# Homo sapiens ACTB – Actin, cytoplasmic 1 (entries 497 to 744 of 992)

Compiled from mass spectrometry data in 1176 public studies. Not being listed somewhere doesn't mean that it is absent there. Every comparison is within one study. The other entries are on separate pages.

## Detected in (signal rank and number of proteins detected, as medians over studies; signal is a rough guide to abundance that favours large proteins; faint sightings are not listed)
- synovial membrane; #560 of 7000 (1 study)
- HepaRG cells; #330 of 2000 (2 studies, 7 to 650)
- ovarian tumor; #630 of 7300 (1 study)
- OECM-1 cells; #600 of 6700 (1 study)
- UPMM2 cells; #410 of 3000 (1 study)
- blood serum; #180 of 440 (10 studies, middle half 110 to 230)
- left ventricle; #680 of 5500 (2 studies, 16 to 1300)
- low-grade serous ovarian cancer cells; #540 of 3400 (1 study)
- A549-hACE2 cells (Homo sapiens with Severe acute respiratory syndrome coronavirus 2); #770 of 6700 (1 study)
- A549-hACE2 cells; #780 of 6700 (1 study)
- UPMD2 cells; #550 of 3200 (1 study)
- UPMM3 cells; #580 of 3200 (1 study)
- T-REx-293 cells; #880 of 7100 (2 studies, 31 to 1700)
- colon organoids; #490 of 2200 (1 study)
- kidney cortex; #840 of 6200 (1 study)
- organotypic epidermis; #930 of 6700 (1 study)
- articular chondrocytes; #730 of 4000 (2 studies, 1 to 1500)
- 786-O cells; #490 of 1600 (1 study)
- monocyte-derived mature dendritic cells; #820 of 3900 (1 study)
- left ventricle myocardium; #380 of 800 (1 study)
- MM.1S cells; #1200 of 6800 (3 studies, 380 to 1800)
- cerebral cortex; #960 of 4200 (2 studies, 2 to 1900)
- ocular surface; #600 of 1600 (1 study)
- lung adenocarcinoma cells; #1300 of 7100 (2 studies, 3 to 2600)
- OE33 cells; #1100 of 4600 (2 studies, 4 to 2200)
- breast lobules; #550 of 900 (1 study)
- A1847 cells; #1300 of 4400 (1 study)
- neural progenitor cells; #1000 of 2100 (4 studies, 2 to 4500)
- hepatic stellate cells; #1800 of 6400 (1 study)
- Caki-1 cells; #1100 of 2200 (1 study)
- monocyte-derived mature dendritic cells (Homo sapiens with Human alphaherpesvirus 1); #1400 of 3900 (1 study)
- rectal cancer; #1400 of 4000 (1 study)
- IMR-90 cells; #2200 of 7500 (1 study)
- HBLAK cells; #1300 of 2400 (1 study)
- heart left ventricle; #1900 of 5500 (3 studies, 28 to 2400)
- naive pluripotent stem cells; #1800 of 4300 (1 study)
- RT-112 cells; #1400 of 2600 (1 study)
- mature monocyte-derived dendritic cells (Homo sapiens with human herpesvirus 1); #1900 of 3800 (1 study)
- monocyte-derived mature dendritic cells (Homo sapiens with Human alphaherpesvirus 2); #2000 of 3800 (1 study)
- colon mucosa; #2000 of 3300 (1 study)
- cancer-associated fibroblasts; #3600 of 6700 (2 studies, 3200 to 4000)
- cancer cell lines; #3700 of 6900 (2 studies, 2800 to 4600)
- liver sinusoidal endothelial cells; #3900 of 6800 (1 study)

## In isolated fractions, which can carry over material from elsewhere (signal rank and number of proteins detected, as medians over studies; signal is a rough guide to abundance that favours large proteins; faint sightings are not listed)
- engineered vascular tissue, soluble extract; #1 of 8100 (1 study)
- MDA-MB-231 cells, membranes; #1 of 4300 (1 study)
- pancreatic cancer cell lines, nucleus; #1 of 2800 (1 study)
- fetal cortex cerebroids, cellular CHAPS-soluble fraction; #1 of 2700 (1 study)
- trophectoderm stem cells, extracellular vesicles; #1 of 2300 (1 study)
- DOK cells, migrasomes; #1 of 2300 (1 study)
- Caco-2 cells, culture medium; #1 of 2000 (1 study)
- engineered vascular tissue, ECM-enriched extract (guanidine); #2 of 7800 (1 study)
- glioblastoma cells, mitochondria-associated membranes; #2 of 7500 (1 study)
- JEG-3 cells, extracellular vesicles; #1 of 1600 (1 study)
- OMM2.5 cells, extracellular vesicles; #1 of 1600 (1 study)
- circulating angiogenic cells, culture medium; #1 of 1100 (1 study)
- MDA-MB-231 cells, cytosol; #2 of 4200 (1 study)
- monocyte-derived macrophages, culture medium; #1 of 930 (1 study)
- pancreatic cancer cell lines, cell surface; #2 of 3600 (1 study)
- T24 cells, extracellular matrix; #1 of 880 (1 study)
- placental mesenchymal stromal cells, extracellular vesicles; #1 of 880 (1 study)
- H69AR cells, membranes; #1 of 830 (1 study)
- Expi293F cells, extracellular vesicles; #2 of 2900 (1 study)
- P493-6 cells, membranes; #2 of 2700 (1 study)
- HUVEC, extracellular vesicles (Homo sapiens with Zika virus); #1 of 660 (1 study)
- Caco-2 cells, membranes; #2 of 2600 (1 study)
- MDA-MB-468 cells, culture medium; #2 of 2400 (1 study)
- SH-SY5Y cells, cell surface; #2 of 2300 (1 study)
- MDA-MB-231 cells, exosomes; #1 of 530 (1 study)
- trophectoderm stem cells, nanovesicles; #2 of 2100 (1 study)
- neutrophils, cytosol; #1 of 450 (1 study)
- HUVEC, extracellular matrix deposit; #2 of 1700 (1 study)
- BJ fibroblasts, protein aggregates; #2 of 1500 (1 study)
- breast cancer cell lines, culture medium; #2 of 1500 (1 study)
- A549 cells, culture medium; #2 of 1400 (3 studies, 2 to 16)
- spinal cord, synaptoneurosomes; #4 of 5500 (1 study)
- fetal cortex cerebroids, soluble ECM fraction; #3 of 2800 (1 study)
- HEK293T cells, lysosomes; #3 of 2700 (1 study)
- RPE-1 cells, cell-derived extracellular matrix; #2 of 1200 (1 study)
- fetal cortex cerebroids, insoluble extracellular matrix fraction; #3 of 2500 (1 study)
- retinal pigment epithelium, mitochondria-enriched fraction; #4 of 4100 (1 study)
- THP-1 macrophages, culture medium; #2 of 970 (3 studies, 1 to 13)
- MT-2 cells, culture medium (Homo sapiens with human T-lymphotropic virus 1); #2 of 830 (1 study)
- JEG-3 cells, extracellular vesicles (Homo sapiens with Zika virus); #3 of 1600 (1 study)
- 786-O cells, extracellular vesicles; #2 of 690 (1 study)
- DiFi cells, extracellular nanoparticles; #3 of 1300 (1 study)
- iPSC-derived astrocytes, extracellular vesicles; #5 of 3600 (1 study)
- virions (Human betaherpesvirus 5 with Homo sapiens); #4 of 2300 (2 studies, 3 to 5)
- 3D bone model, culture medium; #4 of 2300 (1 study)
- BLaER1 cells, chromatin; #6 of 4800 (1 study)
- MDA-MB-231 cells, nucleus; #6 of 4600 (1 study)
- breast fibroblasts, extracellular vesicles; #3 of 1100 (1 study)
- HUVEC, culture medium; #5 of 3100 (1 study)
- umbilical cord mesenchymal stem cells, extracellular vesicles; #1 of 120 (1 study)
- frontal cortex, high-speed pellet; #3 of 1100 (1 study)
- PNT2 cells, membranes; #5 of 3000 (1 study)
- vascular smooth muscle cells, extracellular vesicles; #4 of 2300 (2 studies, 1 to 8)
- endometrial tumor, extracellular vesicles; #3 of 900 (1 study)
- iPSC-derived astrocytes, extracellular vesicles (Homo sapiens with JC polyomavirus); #6 of 3600 (1 study)
- brain, sarkosyl-insoluble fraction; #5 of 2500 (1 study)
- breast adipose tissue, extracellular vesicles; #5 of 2300 (1 study)
- bronchial epithelial cells, mucus; #7 of 4000 (1 study)
- nasal epithelial cells, mucus; #7 of 4000 (1 study)
- endometrial stromal cells, culture medium; #1 of 74 (1 study)
- pancreatic cancer cell lines, culture medium; #5 of 1800 (1 study)
- primary NK cells, extracellular vesicles; #5 of 1700 (1 study)
- HEK293 cells, nucleoplasm; #7 of 3400 (1 study)
- podocytes, integrin adhesion complexes; #2 of 280 (1 study)
- SK-MEL-147 cells, extracellular vesicles; #3 of 500 (1 study)
- cerebral cortex, synaptoneurosomes; #10 of 5400 (1 study)
- vascular smooth muscle cells, extracellular matrix; #3 of 480 (1 study)
- spinal microtissues, culture medium; #4 of 830 (1 study)
- HEK293 cells, exported nanoparticle-condensate complexes; #7 of 2500 (1 study)
- PC-3 cells, extracellular vesicles; #6 of 2100 (2 studies, 5 to 8)
- cerebral cortex, insoluble fraction; #5 of 1200 (1 study)
- MDA-MB-231 cells, culture medium; #7 of 2300 (4 studies, 1 to 110)
- J82 cells, extracellular matrix; #3 of 430 (1 study)
- MDA-MB-231 cells, extracellular vesicles; #5 of 1200 (8 studies, middle half 2 to 9)
- SK-OV-3 cells, extracellular vesicles; #5 of 1200 (1 study)
- U937-derived macrophages, culture medium; #2 of 180 (1 study)
- HAP1 cells, mitochondria; #8 of 2700 (1 study)
- LN-308 cells, culture medium; #5 of 1100 (1 study)
- AMO-1 cells, cell surface; #8 of 2600 (1 study)
- ARH-77 cells, cell surface; #8 of 2500 (1 study)
- SUIT-2 cells, culture medium; #7 of 1900 (1 study)
- KM12L4a cells, culture medium; #9 of 2700 (1 study)
- MOLM-13 cells, mitochondria; #8 of 2100 (1 study)
- KBM-7 cells, chromatin; #10 of 3200 (1 study)
- Jurkat cells, extracellular vesicles; #10 of 3100 (2 studies, 1 to 19)
- HS-5 cells, culture medium; #8 of 1900 (1 study)
- MHCC97L cells, extracellular vesicles; #7 of 1500 (1 study)
- L363 cells, cell surface; #10 of 3000 (1 study)
- omentum, extracellular matrix; #5 of 730 (1 study)
- Man-13 embryonic stem cells, culture medium; #9 of 2300 (1 study)
- MIHA cells, extracellular vesicles; #8 of 1800 (1 study)
- gastric mucus, mucus; #6 of 970 (1 study)
- K562 cells, mitochondria insoluble fraction; #10 of 2700 (1 study)
- PANC-1 cells, extracellular vesicles; #10 of 2500 (1 study)
- fibroblasts, culture medium; #4 of 400 (1 study)
- A431 cells, culture medium; #7 of 1100 (1 study)
- Huh7 cells, culture medium; #8 of 1400 (1 study)
- MCF-7 cells, extracellular vesicles; #6 of 650 (2 studies, 1 to 10)
- breast, extracellular matrix; #5 of 540 (1 study)
- AsPC-1 cells, culture medium; #8 of 1300 (1 study)
- white matter, extracellular vesicles; #13 of 3500 (1 study)
- PC-3 cells, membranes; #15 of 4600 (1 study)
- PANC-1 cells, culture medium; #9 of 1600 (1 study)
- aorta, whole extract; #8 of 1200 (1 study)
- skin, cellular extract; #9 of 1500 (1 study)
- amniotic fluid, extracellular vesicles; #15 of 4100 (2 studies, 6 to 24)
- coronary artery endothelial cells, nucleus; #8 of 1200 (1 study)
- HEK293 cells, chromatin; #17 of 4500 (1 study)
- T cells, extracellular vesicles; #6 of 560 (1 study)
- Brodmann area 39 cortex, sarkosyl-insoluble fraction; #9 of 1200 (1 study)
- bone marrow, extracellular vesicles; #8 of 950 (1 study)
- SW1353 cells, ribosomes; #5 of 360 (1 study)
- aortic valve, extracellular vesicles; #8 of 900 (1 study)
- red blood cells, membranes; #8 of 770 (2 studies, 6 to 9)
- cardiac progenitor cells, extracellular vesicles; #8 of 880 (1 study)
- MHCCLM3 cells, extracellular vesicles; #11 of 1500 (1 study)
- glioma cells, extracellular vesicles; #9 of 980 (1 study)
- keratinocytes, integrin adhesion complexes; #11 of 1500 (1 study)
- MCF-7 cells, culture medium; #7 of 580 (1 study)
- aorta, anion exchange late peak; #10 of 1200 (1 study)
- HPDE6-C7 cells, cell-derived extracellular matrix; #7 of 570 (1 study)
- HPDE cells, culture medium; #13 of 2000 (1 study)
- spinal cord, insoluble fraction; #8 of 690 (1 study)
- bronchoalveolar lavage fluid, depleted of abundant proteins; #13 of 1700 (1 study)
- lung scaffold, decellularized extracellular matrix; #7 of 480 (1 study)
- MCF10A cells, extracellular vesicles; #11 of 1000 (3 studies, 2 to 45)
- stromal vascular fraction, extracellular vesicles; #7 of 390 (1 study)
- cingulate gyrus, sarkosyl-insoluble fraction; #12 of 1100 (1 study)
- 3D airway model, culture medium; #3 of 61 (1 study)
- carotid atherosclerotic plaque, extracellular vesicles; #12 of 980 (2 studies, 11 to 14)
- bronchial epithelial cells, apical secretome; #9 of 500 (1 study)
- KU812 cells, RNA-binding proteome; #15 of 1400 (1 study)
- LNCaP cells, extracellular vesicles; #25 of 3800 (1 study)
- RPMI 8226 cells, cell surface; #24 of 3400 (1 study)
- UM-UC-3 cells, extracellular matrix; #11 of 650 (1 study)
- aorta, anion exchange early peak; #15 of 1200 (1 study)
- RPE-1 cells, culture medium; #5 of 130 (1 study)
- HCT116 cells, culture medium; #23 of 2500 (1 study)
- MDA-MB-231 cells, perchloric acid-soluble fraction; #11 of 540 (1 study)
- BT-549 cells, extracellular vesicles; #5 of 110 (1 study)
- HEK293T cells, mitochondria; #25 of 2700 (1 study)
- caudate nucleus, extracellular vesicles; #14 of 840 (1 study)
- hemodialysis filter membrane eluate, eluate; #16 of 1000 (1 study)
- frontal cortex, extracellular matrix; #15 of 900 (1 study)
- HCT116 cells, extracellular vesicles; #13 of 630 (1 study)
- lung microvascular endothelial cells, culture medium; #9 of 300 (1 study)
- substantia nigra pars compacta, neuromelanin granules; #18 of 1200 (1 study)
- bone marrow mesenchymal stromal cells, culture medium; #9 of 290 (1 study)
- brain white matter, myelin; #36 of 4600 (1 study)
- activated naive B cells, nucleus; #5 of 86 (1 study)
- MIA PaCa-2 cells, cell surface; #20 of 1300 (1 study)
- endothelial cell-pericyte junctions, cell-cell junctions; #14 of 630 (1 study)
- prefrontal cortex, extracellular vesicles; #16 of 820 (1 study)
- HEK293 cells, culture medium; #28 of 2500 (1 study)
- adipocytes, extracellular vesicles; #17 of 920 (1 study)
- prefrontal cortex, large extracellular vesicles; #14 of 620 (1 study)
- frontal cortex, sarkosyl-insoluble fraction; #15 of 720 (1 study)
- SK-BR-3 cells, membranes; #28 of 2500 (1 study)
- naive pluripotent stem cells, chromatin; #43 of 5600 (1 study)
- atherosclerotic plaque, culture medium; #13 of 470 (1 study)
- dermal fibroblasts, microfibrils; #10 of 270 (1 study)
- MT-2 cells, extracellular vesicles (Homo sapiens with human T-lymphotropic virus 1); #15 of 570 (1 study)
- WI-26 fibroblasts, culture medium; #28 of 2000 (1 study)
- hippocampus, extracellular vesicles; #19 of 870 (1 study)
- retina, RIPA buffer extract; #44 of 4600 (1 study)
- Ewing sarcoma xenograft tumors, plasma membrane (Homo sapiens with Mus musculus); #29 of 1800 (1 study)
- retina, lysis buffer extract; #46 of 4400 (1 study)
- subventricular zone, extracellular matrix; #19 of 700 (1 study)
- cerebral cortex, sarkosyl-insoluble fraction; #31 of 1800 (1 study)
- HaCaT cells, culture medium; #22 of 890 (2 studies, 5 to 39)
- wound fluid, peptides below 30 kDa; #8 of 110 (1 study)
- U-87 MG cells, histones; #14 of 320 (1 study)
- aortic valve, core matrisome extract; #22 of 740 (1 study)
- Kelly cells, culture medium; #22 of 690 (1 study)
- red blood cells, membrane vesicles; #17 of 410 (1 study)
- HCT116 cells, membranes; #48 of 3100 (2 studies, 18 to 77)
- H3255 cells, culture medium; #25 of 840 (1 study)
- K562 cells, mitochondria soluble fraction; #41 of 2200 (1 study)
- anterior tibialis tendon, interfascicular matrix; #10 of 110 (1 study)
- urine, extracellular vesicles; #37 of 1500 (7 studies, 1 to 380)
- prefrontal cortex, small extracellular vesicles; #22 of 440 (1 study)
- NB-19 cells, culture medium; #29 of 750 (1 study)
- leukocyte- and platelet-rich fibrin, culture medium; #32 of 900 (1 study)
- osteochondral explant culture medium, culture medium; #23 of 450 (1 study)
- lens, urea-insoluble fraction; #22 of 400 (1 study)
- IMR-90 cells, culture medium; #19 of 270 (1 study)
- U-87 MG cells, extracellular vesicles; #17 of 210 (1 study)
- blood plasma, extracellular vesicles; #32 of 700 (8 studies, middle half 20 to 48)
- plasma cells, cell surface; #72 of 3500 (1 study)
- HCT116 cells, cytoplasm; #68 of 3000 (2 studies, 9 to 130)
- HepaRG cells, culture medium; #20 of 260 (1 study)
- middle frontal gyrus, membranes; #52 of 1700 (1 study)
- 16HBE14o- cells, extracellular vesicles; #38 of 830 (1 study)
- Achilles tendon, interfascicular matrix; #13 of 95 (1 study)
- H1975 cells, culture medium; #34 of 640 (1 study)
- ovary, extracellular matrix-enriched fraction; #20 of 220 (1 study)
- RPE1 cells, chromatin; #92 of 4600 (1 study)
- HEK293 cells, polysome fractions 9-10; #73 of 2900 (1 study)
- saliva, extracellular vesicles; #42 of 900 (2 studies, 21 to 62)
- fallopian tube, extracellular matrix-enriched fraction; #16 of 120 (1 study)
- glioblastoma CUSA fluid, <10 kDa fraction; #11 of 57 (1 study)
- HCC4011 cells, culture medium; #43 of 850 (1 study)
- platelet-rich fibrin bioink secretome, secretome; #17 of 130 (1 study)
- breast milk, milk serum; #21 of 200 (1 study)
- cancer-associated fibroblasts, culture medium; #32 of 440 (1 study)